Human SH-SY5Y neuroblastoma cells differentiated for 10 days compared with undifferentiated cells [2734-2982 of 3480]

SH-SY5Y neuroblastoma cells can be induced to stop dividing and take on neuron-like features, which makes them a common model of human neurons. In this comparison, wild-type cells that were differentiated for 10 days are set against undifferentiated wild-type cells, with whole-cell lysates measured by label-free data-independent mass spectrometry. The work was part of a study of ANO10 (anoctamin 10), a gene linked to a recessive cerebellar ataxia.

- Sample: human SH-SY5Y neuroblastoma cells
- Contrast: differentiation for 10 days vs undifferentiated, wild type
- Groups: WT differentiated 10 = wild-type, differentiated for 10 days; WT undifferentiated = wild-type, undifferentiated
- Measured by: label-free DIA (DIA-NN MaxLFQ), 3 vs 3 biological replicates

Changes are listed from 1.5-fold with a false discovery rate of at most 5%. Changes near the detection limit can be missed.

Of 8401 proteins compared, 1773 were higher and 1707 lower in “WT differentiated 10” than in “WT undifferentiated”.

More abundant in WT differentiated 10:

| gene | protein id | description | factor |
| --- | --- | --- | --- |
| CILP2 | Q8IUL8 | Cartilage intermediate layer protein 2 | 1.7x |
| RAB33A | Q14088 | Ras-related protein Rab-33A | 1.7x |
| TOR2A | Q5JU69 | Torsin-2A | 1.7x |
| VPS41 | P49754 | Vacuolar protein sorting-associated protein 41 homolog | 1.7x |
| ATP13A1 | Q9HD20 | Endoplasmic reticulum transmembrane helix translocase | 1.7x |
| PHYH | O14832 | Phytanoyl-CoA dioxygenase, peroxisomal | 1.7x |
| ARL8B | Q9NVJ2 | ADP-ribosylation factor-like protein 8B | 1.7x |
| STK33 | Q9BYT3 | Serine/threonine-protein kinase 33 | 1.7x |
| PRUNE1 | Q86TP1 | Exopolyphosphatase PRUNE1 | 1.7x |
| GTPBP3 | Q969Y2 | 5-taurinomethyluridine-[tRNA] synthase subunit GTPB3, mitochondrial | 1.7x |
| ABHD10 | Q9NUJ1 | Palmitoyl-protein thioesterase ABHD10, mitochondrial | 1.7x |
| THNSL1 | Q8IYQ7 | Threonine synthase-like 1 | 1.7x |
| STX16 | O14662 | Syntaxin-16 | 1.7x |
| SLC20A2 | Q08357 | Sodium-dependent phosphate transporter 2 | 1.7x |
| PDHA1 | P08559 | Pyruvate dehydrogenase E1 component subunit alpha, somatic form, mitochondrial | 1.7x |
| VPS33B | Q9H267 | Vacuolar protein sorting-associated protein 33B | 1.7x |
| RALGAPA2 | Q2PPJ7 | Ral GTPase-activating protein subunit alpha-2 | 1.7x |
| SPPL2B | Q8TCT7 | Signal peptide peptidase-like 2B | 1.7x |
| MAP2 | P11137 | Microtubule-associated protein 2 | 1.7x |
| MAVS | Q7Z434 | Mitochondrial antiviral-signaling protein | 1.7x |
| CLCN5 | P51795 | H(+)/Cl(-) exchange transporter 5 | 1.7x |
| PAAF1 | Q9BRP4 | Proteasomal ATPase-associated factor 1 | 1.7x |
| ITSN1 | Q15811 | Intersectin-1 | 1.7x |
| TMEM106B | Q9NUM4 | Transmembrane protein 106B | 1.7x |
| TIMM10 | P62072 | Mitochondrial import inner membrane translocase subunit Tim10 | 1.7x |
| SUCLA2 | Q9P2R7 | Succinate--CoA ligase [ADP-forming] subunit beta, mitochondrial | 1.7x |
| STK16 | O75716 | Serine/threonine-protein kinase 16 | 1.7x |
| CPD | O75976 | Carboxypeptidase D | 1.7x |
| LARS2 | Q15031 | Leucine--tRNA ligase, mitochondrial | 1.7x |
| AGPAT1 | Q99943 | 1-acyl-sn-glycerol-3-phosphate acyltransferase alpha | 1.7x |
| RBL2 | Q08999 | Retinoblastoma-like protein 2 | 1.7x |
| FKBP3 | Q00688 | Peptidyl-prolyl cis-trans isomerase FKBP3 | 1.7x |
| MRPS18C | Q9Y3D5 | Small ribosomal subunit protein bS18m | 1.7x |
| AP5S1 | Q9NUS5 | AP-5 complex subunit sigma-1 | 1.7x |
| FURIN | P09958 | Furin | 1.7x |
| SLC19A2 | O60779 | Thiamine transporter 1 | 1.7x |
| NTPCR | Q9BSD7 | Cancer-related nucleoside-triphosphatase | 1.7x |
| GLMP | Q8WWB7 | Glycosylated lysosomal membrane protein | 1.7x |
| MIGA1 | Q8NAN2 | Mitoguardin 1 | 1.7x |
| HEATR5A | Q86XA9 | HEAT repeat-containing protein 5A | 1.7x |
| COMMD8 | Q9NX08 | COMM domain-containing protein 8 | 1.7x |
| HEXB | P07686 | Beta-hexosaminidase subunit beta | 1.7x |
| PMPCB | O75439 | Mitochondrial-processing peptidase subunit beta | 1.7x |
| SLC25A11 | Q02978 | Mitochondrial 2-oxoglutarate/malate carrier protein | 1.7x |
| RBM47 | A0AV96 | RNA-binding protein 47 | 1.7x |
| ADAT2 | Q7Z6V5 | tRNA-specific adenosine deaminase 2 | 1.7x |
| PEX16 | Q9Y5Y5 | Peroxisomal membrane protein PEX16 | 1.7x |
| PGRMC2 | O15173 | Membrane-associated progesterone receptor component 2 | 1.7x |
| VANGL2 | Q9ULK5 | Vang-like protein 2 | 1.7x |
| TMEM181 | Q9P2C4 | Transmembrane protein 181 | 1.7x |
| OXA1L | Q15070 | Mitochondrial inner membrane protein OXA1L | 1.7x |
| SLC12A4 | Q9UP95 | Solute carrier family 12 member 4 | 1.7x |
| FUCA2 | Q9BTY2 | Plasma alpha-L-fucosidase | 1.7x |
| LMAN2 | Q12907 | Vesicular integral-membrane protein VIP36 | 1.7x |
| ATP5IF1 | Q9UII2 | ATPase inhibitor, mitochondrial | 1.7x |
| HYAL2 | Q12891 | Hyaluronidase-2 | 1.7x |
| DLAT | P10515 | Dihydrolipoyllysine-residue acetyltransferase component of pyruvate dehydrogenase complex, mitochondrial | 1.7x |
| ABHD17B | Q5VST6 | Alpha/beta hydrolase domain-containing protein 17B | 1.7x |
| RABL3 | Q5HYI8 | Rab-like protein 3 | 1.7x |
| FKBP7 | Q9Y680 | Peptidyl-prolyl cis-trans isomerase FKBP7 | 1.7x |
| NRBP2 | Q9NSY0 | Nuclear receptor-binding protein 2 | 1.7x |
| MFSD6 | Q6ZSS7 | Major facilitator superfamily domain-containing protein 6 | 1.7x |
| TMEM104 | Q8NE00 | Transmembrane protein 104 | 1.7x |
| C1GALT1 | Q9NS00 | Glycoprotein-N-acetylgalactosamine 3-beta-galactosyltransferase 1 | 1.7x |
| POGLUT1 | Q8NBL1 | Protein O-glucosyltransferase 1 | 1.7x |
| BOLA3 | Q53S33 | BolA-like protein 3 | 1.7x |
| FIG4 | Q92562 | Polyphosphoinositide phosphatase | 1.7x |
| MBOAT7 | Q96N66 | Membrane-bound acylglycerophosphatidylinositol O-acyltransferase MBOAT7 | 1.7x |
| EPB41L5 | Q9HCM4 | Band 4.1-like protein 5 | 1.7x |
| ISCA1 | Q9BUE6 | Iron-sulfur cluster assembly 1 homolog, mitochondrial | 1.7x |
| CDK20 | Q8IZL9 | Cyclin-dependent kinase 20 | 1.7x |
| STX6 | O43752 | Syntaxin-6 | 1.7x |
| VPS18 | Q9P253 | Vacuolar protein sorting-associated protein 18 homolog | 1.7x |
| PCYT1B | Q9Y5K3 | Choline-phosphate cytidylyltransferase B | 1.7x |
| MIEF1 | Q9NQG6 | Mitochondrial dynamics protein MIEF1 | 1.7x |
| NATD1 | Q8N6N6 | Protein NATD1 | 1.7x |
| VPS37D | Q86XT2 | Vacuolar protein sorting-associated protein 37D | 1.7x |
| CRTC3 | Q6UUV7 | CREB-regulated transcription coactivator 3 | 1.7x |
| INPP5K | Q9BT40 | Inositol polyphosphate 5-phosphatase K | 1.7x |
| DBI | P07108 | Acyl-CoA-binding protein | 1.7x |
| MYADM | Q96S97 | Myeloid-associated differentiation marker | 1.7x |
| SLC39A14 | Q15043 | Metal cation symporter ZIP14 | 1.7x |
| TTC8 | Q8TAM2 | Tetratricopeptide repeat protein 8 | 1.7x |
| TECPR1 | Q7Z6L1 | Tectonin beta-propeller repeat-containing protein 1 | 1.7x |
| BTD | P43251 | Biotinidase | 1.7x |
| PGS1 | Q32NB8 | CDP-diacylglycerol--glycerol-3-phosphate 3-phosphatidyltransferase, mitochondrial | 1.7x |
| LMAN1 | P49257 | Protein ERGIC-53 | 1.7x |
| MRPS33 | Q9Y291 | Small ribosomal subunit protein mS33 | 1.7x |
| RHOT1 | Q8IXI2 | Mitochondrial Rho GTPase 1 | 1.7x |
| SMIM8 | Q96KF7 | Small integral membrane protein 8 | 1.7x |
| HSD17B8 | Q92506 | (3R)-3-hydroxyacyl-CoA dehydrogenase | 1.7x |
| TMOD2 | Q9NZR1 | Tropomodulin-2 | 1.6x |
| CORO7 | P57737 | Coronin-7 | 1.6x |
| VAPB | O95292 | Vesicle-associated membrane protein-associated protein B/C | 1.6x |
| VAC14 | Q08AM6 | Protein VAC14 homolog | 1.6x |
| MPI | P34949 | Mannose-6-phosphate isomerase | 1.6x |
| MAT1A | Q00266 | S-adenosylmethionine synthase isoform type-1 | 1.6x |
| YIPF2 | Q9BWQ6 | Protein YIPF2 | 1.6x |
| IFT57 | Q9NWB7 | Intraflagellar transport protein 57 homolog | 1.6x |
| TUSC3 | Q13454 | Dolichyl-diphosphooligosaccharide--protein glycosyltransferase subunit TUSC3 | 1.6x |
| MOGS | Q13724 | Mannosyl-oligosaccharide glucosidase | 1.6x |
| IST1 | P53990 | IST1 homolog | 1.6x |
| SLC25A4 | P12235 | ADP/ATP translocase 1 | 1.6x |
| AP5B1 | Q2VPB7 | AP-5 complex subunit beta-1 | 1.6x |
| CCDC91 | Q7Z6B0 | Coiled-coil domain-containing protein 91 | 1.6x |
| FAM171B | Q6P995 | Protein FAM171B | 1.6x |
| ZCCHC24 | Q8N2G6 | Zinc finger CCHC domain-containing protein 24 | 1.6x |
| BLOC1S4 | Q9NUP1 | Biogenesis of lysosome-related organelles complex 1 subunit 4 | 1.6x |
| SAMM50 | Q9Y512 | Sorting and assembly machinery component 50 homolog | 1.6x |
| SLC35C1 | Q96A29 | GDP-fucose transporter 1 | 1.6x |
| FHL2 | Q14192 | Four and a half LIM domains protein 2 | 1.6x |
| PIK3AP1 | Q6ZUJ8 | Phosphoinositide 3-kinase adapter protein 1 | 1.6x |
| C1GALT1C1 | Q96EU7 | C1GALT1-specific chaperone 1 | 1.6x |
| EMC4 | Q5J8M3 | ER membrane protein complex subunit 4 | 1.6x |
| ATP6V1G1 | O75348 | V-type proton ATPase subunit G 1 | 1.6x |
| PDPR | Q8NCN5 | Pyruvate dehydrogenase phosphatase regulatory subunit, mitochondrial | 1.6x |
| DERL2 | Q9GZP9 | Derlin-2 | 1.6x |
| PHKA1 | P46020 | Phosphorylase b kinase regulatory subunit alpha, skeletal muscle isoform | 1.6x |
| ASPH | Q12797 | Aspartyl/asparaginyl beta-hydroxylase | 1.6x |
| RAPGEF2 | Q9Y4G8 | Rap guanine nucleotide exchange factor 2 | 1.6x |
| TSFM | P43897 | Elongation factor Ts, mitochondrial | 1.6x |
| TOR1A | O14656 | Torsin-1A | 1.6x |
| RBBP9 | O75884 | Serine hydrolase RBBP9 | 1.6x |
| ACBD6 | Q9BR61 | Acyl-CoA-binding domain-containing protein 6 | 1.6x |
| MFSD4B | Q5TF39 | Sodium-dependent glucose transporter 1 | 1.6x |

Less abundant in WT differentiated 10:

| gene | accession | description | factor |
| --- | --- | --- | --- |
| DMPK | Q09013 | Myotonin-protein kinase | 1.6x |
| GPATCH11 | Q8N954 | G patch domain-containing protein 11 | 1.6x |
| RBM41 | Q96IZ5 | RNA-binding protein 41 | 1.6x |
| ILK | Q13418 | Scaffold protein ILK | 1.6x |
| DIRAS1 | O95057 | GTP-binding protein Di-Ras1 | 1.6x |
| NR2C1 | P13056 | Nuclear receptor subfamily 2 group C member 1 | 1.6x |
| WIZ | O95785 | Protein Wiz | 1.6x |
| TSR3 | Q9UJK0 | 18S rRNA aminocarboxypropyltransferase | 1.6x |
| ABCF2 | Q9UG63 | ATP-binding cassette sub-family F member 2 | 1.6x |
| DHPS | P49366 | Deoxyhypusine synthase | 1.6x |
| B3GNT9 | Q6UX72 | UDP-GlcNAc:betaGal beta-1,3-N-acetylglucosaminyltransferase 9 | 1.6x |
| DDX60L | Q5H9U9 | Probable ATP-dependent RNA helicase DDX60-like | 1.6x |
| SYTL2 | Q9HCH5 | Synaptotagmin-like protein 2 | 1.6x |
| ZNF696 | Q9H7X3 | Zinc finger protein 696 | 1.6x |
| RNF216 | Q9NWF9 | E3 ubiquitin-protein ligase RNF216 | 1.6x |
| FAM204A | Q9H8W3 | Protein FAM204A | 1.6x |
| MEAF6 | Q9HAF1 | Chromatin modification-related protein MEAF6 | 1.6x |
| SNX17 | Q15036 | Sorting nexin-17 | 1.6x |
| GPS2 | Q13227 | G protein pathway suppressor 2 | 1.6x |
| PTCD1 | O75127 | Pentatricopeptide repeat-containing protein 1, mitochondrial | 1.6x |
| SFSWAP | Q12872 | Splicing factor, suppressor of white-apricot homolog | 1.6x |
| TNRC6A | Q8NDV7 | Trinucleotide repeat-containing gene 6A protein | 1.6x |
| ZC4H2 | Q9NQZ6 | Zinc finger C4H2 domain-containing protein | 1.6x |
| ALDH16A1 | Q8IZ83 | Aldehyde dehydrogenase family 16 member A1 | 1.6x |
| IRF2 | P14316 | Interferon regulatory factor 2 | 1.6x |
| RGPD5 | Q99666 | RANBP2-like and GRIP domain-containing protein 5/6 | 1.6x |
| GRK2 | P25098 | Beta-adrenergic receptor kinase 1 | 1.6x |
| IPO7 | O95373 | Importin-7 | 1.6x |
| ASH2L | Q9UBL3 | Set1/Ash2 histone methyltransferase complex subunit ASH2 | 1.6x |
| MLH1 | P40692 | DNA mismatch repair protein Mlh1 | 1.6x |
| THAP12 | O43422 | 52 kDa repressor of the inhibitor of the protein kinase | 1.6x |
| BAG4 | O95429 | BAG family molecular chaperone regulator 4 | 1.6x |
| EXOSC5 | Q9NQT4 | Exosome complex component RRP46 | 1.6x |
| KBTBD2 | Q8IY47 | Kelch repeat and BTB domain-containing protein 2 | 1.6x |
| DUS3L | Q96G46 | tRNA-dihydrouridine(47) synthase [NAD(P)(+)]-like | 1.6x |
| CAPRIN1 | Q14444 | Caprin-1 | 1.6x |
| GLS | O94925 | Glutaminase kidney isoform, mitochondrial | 1.6x |
| ECD | O95905 | Protein ecdysoneless homolog | 1.6x |
| PPP1R10 | Q96QC0 | Serine/threonine-protein phosphatase 1 regulatory subunit 10 | 1.6x |
| HNRNPA1 | P09651 | Heterogeneous nuclear ribonucleoprotein A1 | 1.6x |
| BRD8 | Q9H0E9 | Bromodomain-containing protein 8 | 1.6x |
| TUBG1 | P23258 | Tubulin gamma-1 chain | 1.6x |
| ADD2 | P35612 | Beta-adducin | 1.6x |
| TRAF5 | O00463 | TNF receptor-associated factor 5 | 1.6x |
| INF2 | Q27J81 | Inverted formin-2 | 1.6x |
| TBL1X | O60907 | F-box-like/WD repeat-containing protein TBL1X | 1.6x |
| ZBTB7A | O95365 | Zinc finger and BTB domain-containing protein 7A | 1.6x |
| NIPBL | Q6KC79 | Nipped-B-like protein | 1.6x |
| MAP4K5 | Q9Y4K4 | Mitogen-activated protein kinase kinase kinase kinase 5 | 1.6x |
| SF3B3 | Q15393 | Splicing factor 3B subunit 3 | 1.6x |
| CTCF | P49711 | Transcriptional repressor CTCF | 1.6x |
| CCN2 | P29279 | CCN family member 2 | 1.6x |
| POLR2A | P24928 | DNA-directed RNA polymerase II subunit RPB1 | 1.6x |
| FAM76B | Q5HYJ3 | Protein FAM76B | 1.6x |
| IPO8 | O15397 | Importin-8 | 1.6x |
| NAP1L1 | P55209 | Nucleosome assembly protein 1-like 1 | 1.6x |
| GGNBP2 | Q9H3C7 | Gametogenetin-binding protein 2 | 1.6x |
| TXLNA | P40222 | Alpha-taxilin | 1.6x |
| CWC25 | Q9NXE8 | Pre-mRNA-splicing factor CWC25 homolog | 1.6x |
| CBX2 | Q14781 | Chromobox protein homolog 2 | 1.6x |
| FAIM | Q9NVQ4 | Fas apoptotic inhibitory molecule 1 | 1.6x |
| SALL2 | Q9Y467 | Sal-like protein 2 | 1.6x |
| BRD2 | P25440 | Bromodomain-containing protein 2 | 1.6x |
| C1D | Q13901 | Nuclear nucleic acid-binding protein C1D | 1.6x |
| SETX | Q7Z333 | Probable helicase senataxin | 1.6x |
| SUPT20H | Q8NEM7 | Transcription factor SPT20 homolog | 1.6x |
| LGALS3 | P17931 | Galectin-3 | 1.6x |
| CELF1 | Q92879 | CUGBP Elav-like family member 1 | 1.6x |
| NRG1 | Q02297 | Pro-neuregulin-1, membrane-bound isoform | 1.6x |
| RAVER2 | Q9HCJ3 | Ribonucleoprotein PTB-binding 2 | 1.6x |
| URGCP | Q8TCY9 | Up-regulator of cell proliferation | 1.6x |
| SLX4 | Q8IY92 | Structure-specific endonuclease subunit SLX4 | 1.6x |
| ZFYVE19 | Q96K21 | Abscission/NoCut checkpoint regulator | 1.6x |
| EIF4A1 | P60842 | Eukaryotic initiation factor 4A-I | 1.6x |
| RPP25L | Q8N5L8 | Ribonuclease P protein subunit p25-like protein | 1.6x |
| CKB | P12277 | Creatine kinase B-type | 1.6x |
| CLK2 | P49760 | Dual specificity protein kinase CLK2 | 1.6x |
| ATXN7L3 | Q14CW9 | Ataxin-7-like protein 3 | 1.6x |
| GTF3C3 | Q9Y5Q9 | General transcription factor 3C polypeptide 3 | 1.6x |
| RPUSD4 | Q96CM3 | Pseudouridylate synthase RPUSD4, mitochondrial | 1.6x |
| NARF | Q9UHQ1 | Nuclear prelamin A recognition factor | 1.6x |
| KLHL25 | Q9H0H3 | Kelch-like protein 25 | 1.6x |
| HSPA8 | P11142 | Heat shock cognate 71 kDa protein | 1.6x |
| ST3GAL1 | Q11201 | CMP-N-acetylneuraminate-beta-galactosamide-alpha-2,3-sialyltransferase 1 | 1.6x |
| OLFML2B | Q68BL8 | Olfactomedin-like protein 2B | 1.6x |
| CDK16 | Q00536 | Cyclin-dependent kinase 16 | 1.6x |
| RHPN2 | Q8IUC4 | Rhophilin-2 | 1.6x |
| SPAG7 | O75391 | Sperm-associated antigen 7 | 1.6x |
| GTF3C2 | Q8WUA4 | General transcription factor 3C polypeptide 2 | 1.6x |
| MAP1B | P46821 | Microtubule-associated protein 1B | 1.6x |
| TSR1 | Q2NL82 | Pre-rRNA-processing protein TSR1 homolog | 1.6x |
| NR2C2 | P49116 | Nuclear receptor subfamily 2 group C member 2 | 1.6x |
| SUDS3 | Q9H7L9 | Sin3 histone deacetylase corepressor complex component SDS3 | 1.6x |
| QRICH1 | Q2TAL8 | Transcriptional regulator QRICH1 | 1.6x |
| SUPT16H | Q9Y5B9 | FACT complex subunit SPT16 | 1.6x |
| RPAIN | Q86UA6 | RPA-interacting protein | 1.6x |
| TAF6 | P49848 | Transcription initiation factor TFIID subunit 6 | 1.6x |
| TRIM55 | Q9BYV6 | Tripartite motif-containing protein 55 | 1.6x |
| SENP5 | Q96HI0 | Sentrin-specific protease 5 | 1.6x |
| UACA | Q9BZF9 | Uveal autoantigen with coiled-coil domains and ankyrin repeats | 1.6x |
| PLEKHA5 | Q9HAU0 | Pleckstrin homology domain-containing family A member 5 | 1.6x |
| WIPF1 | O43516 | WAS/WASL-interacting protein family member 1 | 1.6x |
| DDX3X | O00571 | ATP-dependent RNA helicase DDX3X | 1.6x |
| LATS1 | O95835 | Serine/threonine-protein kinase LATS1 | 1.6x |
| POLR2F | P61218 | DNA-directed RNA polymerases I, II, and III subunit RPABC2 | 1.6x |
| CSRP2 | Q16527 | Cysteine and glycine-rich protein 2 | 1.6x |
| ARF5 | P84085 | ADP-ribosylation factor 5 | 1.6x |
| MEX3B | Q6ZN04 | RNA-binding protein MEX3B | 1.6x |
| PPWD1 | Q96BP3 | Peptidylprolyl isomerase domain and WD repeat-containing protein 1 | 1.6x |
| TLK2 | Q86UE8 | Serine/threonine-protein kinase tousled-like 2 | 1.6x |
| TOX4 | O94842 | TOX high mobility group box family member 4 | 1.6x |
| TREX1 | Q9NSU2 | Three-prime repair exonuclease 1 | 1.6x |
| PIBF1 | Q8WXW3 | Progesterone-induced-blocking factor 1 | 1.6x |
| HNRNPU | Q00839 | Heterogeneous nuclear ribonucleoprotein U | 1.6x |
| NOTCH1 | P46531 | Neurogenic locus notch homolog protein 1 | 1.6x |
| SUGP1 | Q8IWZ8 | SURP and G-patch domain-containing protein 1 | 1.6x |
| TLE4 | Q04727 | Transducin-like enhancer protein 4 | 1.6x |
| BTAF1 | O14981 | TATA-binding protein-associated factor 172 | 1.6x |
| RANBP9 | Q96S59 | Ran-binding protein 9 | 1.6x |
| TIAM1 | Q13009 | Rho guanine nucleotide exchange factor TIAM1 | 1.6x |
| INO80 | Q9ULG1 | Chromatin-remodeling ATPase INO80 | 1.6x |
| CHPT1 | Q8WUD6 | Cholinephosphotransferase 1 | 1.6x |
| KLHL22 | Q53GT1 | Kelch-like protein 22 | 1.6x |
| DLG5 | Q8TDM6 | Disks large homolog 5 | 1.6x |